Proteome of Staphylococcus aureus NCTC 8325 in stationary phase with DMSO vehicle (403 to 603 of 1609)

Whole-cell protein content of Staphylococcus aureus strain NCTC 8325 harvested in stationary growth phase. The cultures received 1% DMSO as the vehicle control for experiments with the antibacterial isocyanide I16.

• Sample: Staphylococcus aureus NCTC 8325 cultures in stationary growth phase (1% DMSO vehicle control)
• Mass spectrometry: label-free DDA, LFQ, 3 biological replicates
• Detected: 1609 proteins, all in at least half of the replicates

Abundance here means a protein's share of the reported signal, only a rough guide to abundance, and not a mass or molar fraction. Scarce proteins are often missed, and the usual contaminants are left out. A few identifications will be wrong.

ftsY (Signal recognition particle receptor FtsY): 420 ppm; atpC (ATP synthase epsilon chain): 420 ppm; SAOUHSC_01317 (NERD domain-containing protein): 410 ppm; argH (Argininosuccinate lyase): 410 ppm; drp35 (Lactonase drp35): 410 ppm; hemL2 (Glutamate-1-semialdehyde 2,1-aminomutase 2): 410 ppm; atl (Bifunctional autolysin): 410 ppm; SAOUHSC_01979 (HTH cro/C1-type domain-containing protein): 410 ppm; SAOUHSC_01408 (TelA-like protein SAOUHSC_01408): 410 ppm; SAOUHSC_01107 (dITP/XTP pyrophosphatase): 400 ppm; rpoZ (DNA-directed RNA polymerase subunit omega): 400 ppm; SAOUHSC_02831 (HAD family hydrolase): 400 ppm; SAOUHSC_01852 (Chorismate mutase domain-containing protein): 390 ppm; hslU (ATP-dependent protease ATPase subunit HslU): 390 ppm; perR (Peroxide-responsive repressor PerR): 390 ppm; valS (Valine--tRNA ligase): 390 ppm; murD (UDP-N-acetylmuramoylalanine--D-glutamate ligase): 390 ppm; SAOUHSC_00349 (Single-stranded DNA-binding protein): 380 ppm.
SAOUHSC_02554 (Fe/B12 periplasmic-binding domain-containing protein): 380 ppm; SAOUHSC_02759 (DUF1307 domain-containing protein): 380 ppm; fbp (Fructose-1,6-bisphosphatase class 3): 380 ppm; sdrC (Serine-aspartate repeat-containing protein C): 380 ppm; prfC (Peptide chain release factor 3): 370 ppm; SAOUHSC_00452 (Protein from nitrogen regulatory protein P-II (GLNB) family): 370 ppm; sigA (RNA polymerase sigma factor SigA): 370 ppm; cysS (Cysteine--tRNA ligase): 370 ppm; SAOUHSC_02009 (ABC transporter domain-containing protein): 370 ppm; rho (Transcription termination factor Rho): 360 ppm; SAOUHSC_01120 (Uncharacterized protein): 360 ppm; SAOUHSC_01832 (Aminotran_5 domain-containing protein): 360 ppm; SAOUHSC_01816 (Uncharacterized peptidase SAOUHSC_01816): 360 ppm; SAOUHSC_01630 (Rhodanese domain-containing protein): 360 ppm; clpL (ATP-dependent Clp protease ATP-binding subunit ClpL): 360 ppm; SAOUHSC_01606 (Peptidase T, putative): 360 ppm; SAOUHSC_01988 (Putative tRNA (cytidine(34)-2-O)-methyltransferase): 360 ppm; SAOUHSC_02933 (Betaine aldehyde dehydrogenase): 360 ppm.
rsbW (Serine-protein kinase RsbW): 350 ppm; walR (Transcriptional regulatory protein WalR): 350 ppm; lipM (Octanoyltransferase LipM): 350 ppm; SAOUHSC_01338 (UPF0154 protein SAOUHSC_01338): 350 ppm; SAOUHSC_02092 (Aminopeptidase PepS, putative): 350 ppm; SAOUHSC_00736 (Putative lipid kinase SAOUHSC_00736): 340 ppm; SAOUHSC_01933 (Site-specific DNA-methyltransferase (adenine-specific)): 340 ppm; engB (Probable GTP-binding protein EngB): 340 ppm; rplI (Large ribosomal subunit protein bL9): 330 ppm; tarL (Teichoic acid ribitol-phosphate polymerase TarL): 330 ppm; SAOUHSC_02409 (Arginase): 330 ppm; SAOUHSC_01110 (Fibrinogen-binding protein): 330 ppm; murA (UDP-N-acetylglucosamine 1-carboxyvinyltransferase): 320 ppm; recG (ATP-dependent DNA helicase RecG): 320 ppm; hslV (ATP-dependent protease subunit HslV): 320 ppm; ptpA (Low molecular weight protein-tyrosine-phosphatase PtpA): 320 ppm; SAOUHSC_00197 (Glutaryl-CoA dehydrogenase): 320 ppm; sbnA (N-(2-amino-2-carboxyethyl)-L-glutamate synthase): 320 ppm.
lipA (Lipoyl synthase): 320 ppm; metK (S-adenosylmethionine synthase): 320 ppm; SAOUHSC_01496 ((d)CMP kinase): 320 ppm; SAOUHSC_01055 (Inositol monophosphatase family protein, putative): 320 ppm; SAOUHSC_02396 (Cof-type HAD-IIB family hydrolase): 320 ppm; SAOUHSC_00405 (Uncharacterized lipoprotein SAOUHSC_00405): 320 ppm; SAOUHSC_02648 (L-lactate permease): 320 ppm; alaS (Alanine--tRNA ligase): 310 ppm; pflA (Pyruvate formate-lyase-activating enzyme): 310 ppm; atpE (ATP synthase subunit c): 310 ppm, detected in 2 of 3; dltD (Protein DltD): 310 ppm; SAOUHSC_02574 (6-phosphogluconate dehydrogenase, decarboxylating): 310 ppm; rbsK (Ribokinase): 310 ppm; traP (Signal transduction protein TRAP): 310 ppm; groES (Co-chaperonin GroES): 310 ppm; purE (N5-carboxyaminoimidazole ribonucleotide mutase): 310 ppm; rsmG (Ribosomal RNA small subunit methyltransferase G): 300 ppm; hlgC (Gamma-hemolysin component C): 300 ppm.
SAOUHSC_00873 (NifU domain-containing protein): 300 ppm; SAOUHSC_02542 (Molybdopterin molybdenumtransferase): 300 ppm; SAOUHSC_00808 (DUF5067 domain-containing protein): 300 ppm; dagK (Diacylglycerol kinase): 300 ppm; SAOUHSC_01604 (VOC domain-containing protein): 300 ppm; betA (Oxygen-dependent choline dehydrogenase): 300 ppm; SAOUHSC_02363 (Putative aldehyde dehydrogenase): 300 ppm; proS (Proline--tRNA ligase): 300 ppm; SAOUHSC_01383 (Oligoendopeptidase F): 300 ppm; sepF (Cell division protein SepF): 300 ppm; esaA (Type VII secretion system accessory factor EsaA): 300 ppm; murT (Lipid II isoglutaminyl synthase (glutamine-hydrolyzing) subunit MurT): 290 ppm; ddl (D-alanine--D-alanine ligase): 290 ppm; SAOUHSC_01244 (YlxR domain-containing protein): 290 ppm; SAOUHSC_00792 (Epimerase family protein SAOUHSC_00792): 290 ppm; SAOUHSC_01034 (TrkA family potassium uptake protein): 290 ppm; SAOUHSC_01990 (Amino acid ABC transporter, ATP-binding protein, putative): 290 ppm; SAOUHSC_02549 (Molybdenum ABC transporter, periplasmic molybdate-binding protein): 290 ppm.
SAOUHSC_00513 (Putative TrmH family tRNA/rRNA methyltransferase): 290 ppm; SAOUHSC_00144 (Putative long chain fatty acid-CoA ligase VraA): 290 ppm; sbcC (Nuclease SbcCD subunit C): 280 ppm; SAOUHSC_00336 (Probable acetyl-CoA acyltransferase): 280 ppm; SAOUHSC_00849 (Probable cysteine desulfurase): 280 ppm; SAOUHSC_02125 (His repressor): 280 ppm; cgoX (Coproporphyrinogen III oxidase): 280 ppm; aldH1 (4,4'-diaponeurosporen-aldehyde dehydrogenase): 280 ppm; fmt (Methionyl-tRNA formyltransferase): 280 ppm; femX (Lipid II:glycine glycyltransferase): 280 ppm; polA (DNA polymerase I): 280 ppm; SAOUHSC_00756 (Glycerate kinase): 280 ppm; mraZ (Transcriptional regulator MraZ): 280 ppm; SAOUHSC_02185 (Phi PVL orf 13-like protein): 280 ppm; secD (Multifunctional fusion protein): 270 ppm; SAOUHSC_02589 (MurR/RpiR family transcriptional regulator): 270 ppm; SAOUHSC_01584 (Uncharacterized protein): 270 ppm; era (GTPase Era): 270 ppm.
addA (ATP-dependent helicase/nuclease subunit A): 270 ppm; proC (Pyrroline-5-carboxylate reductase): 270 ppm; SAOUHSC_00875 (Pyr_redox_2 domain-containing protein): 270 ppm; SAOUHSC_02133 (Nicotinate phosphoribosyltransferase): 270 ppm; folE2 (GTP cyclohydrolase FolE2): 270 ppm; glcB (PTS system glucoside-specific EIICBA component): 270 ppm; gtaB (UTP--glucose-1-phosphate uridylyltransferase): 270 ppm; murE (UDP-N-acetylmuramoyl-L-alanyl-D-glutamate--L-lysine ligase): 270 ppm; SAOUHSC_00158 (PTS system MurNAc-GlcNAc-specific EIIBC component): 270 ppm; SAOUHSC_01365 (Uncharacterized protein): 260 ppm; polC (DNA polymerase III PolC-type): 260 ppm; SAOUHSC_00550 (Bacillithiol biosynthesis deacetylase BshB2): 260 ppm; SAOUHSC_02905 (DUF4176 domain-containing protein): 260 ppm; SAOUHSC_01265 (TIGR00282 family metallophosphoesterase): 260 ppm; SAOUHSC_00128 (Cap5O protein/UDP-N-acetyl-D-mannosaminuronic acid dehydrogenase): 260 ppm; SAOUHSC_01623 (Biotin carboxylase): 260 ppm; SAOUHSC_00369 (DNA-binding protein): 260 ppm; purH (Bifunctional purine biosynthesis protein PurH): 260 ppm.
SAOUHSC_00877 (Fe-S_biosyn domain-containing protein): 260 ppm; gpsA (Glycerol-3-phosphate dehydrogenase [NAD(P)+]): 250 ppm; SAOUHSC_01974 (AAA_27 domain-containing protein): 250 ppm; mtnN (5'-methylthioadenosine/S-adenosylhomocysteine nucleosidase): 250 ppm; SAOUHSC_01869 (YtxH domain-containing protein): 250 ppm; nfo (Probable endonuclease 4): 250 ppm; araB (Ribulokinase): 250 ppm; SAOUHSC_01846 (Putative long chain fatty acid-CoA ligase VraA): 250 ppm; SAOUHSC_02597 (PTS system component, putative): 250 ppm; SAOUHSC_02935 (HTH-type transcriptional regulator): 250 ppm; accA (Acetyl-coenzyme A carboxylase carboxyl transferase subunit alpha): 250 ppm; purA (Adenylosuccinate synthetase): 240 ppm; SAOUHSC_02620 (DUF805 domain-containing protein): 240 ppm; SAOUHSC_00729 (ABC transporter, ATP-binding protein): 240 ppm; SAOUHSC_00903 (Signal peptidase I): 240 ppm; murF (UDP-N-acetylmuramoyl-tripeptide--D-alanyl-D-alanine ligase): 240 ppm; SAOUHSC_02583 (Transcriptional regulator, putative): 240 ppm; SAOUHSC_00834 (Thioredoxin, putative): 240 ppm.
SAOUHSC_02980 (Isochorismatase domain-containing protein): 240 ppm; SAOUHSC_02900 (Uncharacterized hydrolase SAOUHSC_02900): 240 ppm; SAOUHSC_00893 (FMN oxidoreductase, putative): 240 ppm; SAOUHSC_00542 (Cof-type HAD-IIB family hydrolase): 240 ppm; mutL (DNA mismatch repair protein MutL): 240 ppm; cpfC (Coproporphyrin III ferrochelatase): 240 ppm; rpiA (Ribose-5-phosphate isomerase A): 240 ppm; aspS (Aspartate--tRNA ligase): 240 ppm; pheS (Phenylalanine--tRNA ligase alpha subunit): 240 ppm; SAOUHSC_00964 (DUF2187 domain-containing protein): 230 ppm; SAOUHSC_02891 (HTH tetR-type domain-containing protein): 230 ppm; SAOUHSC_00879 (Probable cytosol aminopeptidase): 230 ppm; SAOUHSC_01967 (ABC transporter, ATP-binding protein, putative): 230 ppm; SAOUHSC_01413 (Uncharacterized protein SAOUHSC_01413): 230 ppm; SAOUHSC_00181 (AP_endonuc_2 domain-containing protein): 230 ppm; SAOUHSC_01163 (Pseudouridine synthase): 230 ppm; SAOUHSC_00196 (enoyl-CoA hydratase): 230 ppm; isaB (Immunodominant staphylococcal antigen B): 230 ppm.
SAOUHSC_02443 (Alkaline shock response membrane anchor protein AmaP): 230 ppm; SAOUHSC_02755 (Uncharacterized protein): 230 ppm; mnmG (tRNA uridine 5-carboxymethylaminomethyl modification enzyme MnmG): 230 ppm; SAOUHSC_00344 (Mechanosensitive ion channel family protein): 230 ppm; murB (UDP-N-acetylenolpyruvoylglucosamine reductase): 230 ppm; SAOUHSC_01477 (Zinc metallopeptidase): 230 ppm; SAOUHSC_01027 (DUF697 domain-containing protein): 230 ppm; SAOUHSC_02699 (Amino acid ABC transporter substrate-binding protein): 230 ppm; SAOUHSC_02670 (SHSP domain-containing protein): 230 ppm; SAOUHSC_00658 (Phosphoenolpyruvate--glycerone phosphotransferase): 230 ppm; purS (Phosphoribosylformylglycinamidine synthase subunit PurS): 220 ppm; prmA (Ribosomal protein L11 methyltransferase): 220 ppm; SAOUHSC_01980 (DNA-binding response regulator, putative): 220 ppm; SAOUHSC_00909 (Cof-type HAD-IIB family hydrolase): 220 ppm; hemE (Uroporphyrinogen decarboxylase): 220 ppm; SAOUHSC_01346 (Glycine betaine transporter, putative): 220 ppm; SAOUHSC_01187 (Non-specific serine/threonine protein kinase): 220 ppm; SAOUHSC_01664 (Putative pyruvate, phosphate dikinase regulatory protein): 220 ppm.
queF (NADPH-dependent 7-cyano-7-deazaguanine reductase): 220 ppm; tdk (Thymidine kinase): 220 ppm; SAOUHSC_02235 (Repressor): 220 ppm; ruvA (Holliday junction branch migration complex subunit RuvA): 220 ppm; hisS (Histidine--tRNA ligase): 220 ppm; SAOUHSC_00003 (Uncharacterized protein): 210 ppm; femB (Aminoacyltransferase FemB): 210 ppm; SAOUHSC_02447 (PKS_ER domain-containing protein): 210 ppm; SAOUHSC_00160 (MurR/RpiR family transcriptional regulator): 210 ppm; pyrR (Bifunctional protein PyrR): 210 ppm; SAOUHSC_01214 (Ribosome biogenesis GTPase A): 210 ppm; srtA (Sortase A): 210 ppm; arlR (Response regulator ArlR): 210 ppm; lexA (LexA repressor): 210 ppm; lepA (Elongation factor 4): 210 ppm; rsmA (Ribosomal RNA small subunit methyltransferase A): 210 ppm; carB (Carbamoyl phosphate synthase large chain): 200 ppm; SAOUHSC_00357 (HTH cro/C1-type domain-containing protein): 200 ppm.
SAOUHSC_00555 (Hydrolase, haloacid dehalogenase-like): 200 ppm; coaE (Dephospho-CoA kinase): 200 ppm; SAOUHSC_01645 (Thiamine_BP domain-containing protein): 200 ppm.